**EIF4A1, Eukaryotic translation initiation factor 4A1 in Chlorocebus sabaeus**

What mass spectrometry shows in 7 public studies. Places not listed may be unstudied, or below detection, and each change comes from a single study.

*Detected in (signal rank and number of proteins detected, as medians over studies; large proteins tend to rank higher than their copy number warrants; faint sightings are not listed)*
COS-7 cells [#32 of 7900 (1 study)]
Vero E6 cells (Chlorocebus sabaeus with Severe acute respiratory syndrome coronavirus 2) [#110 of 2900 (6 studies, 41 to 920)]
Vero E6 cells [#1000 of 5100 (2 studies, 210 to 1800)]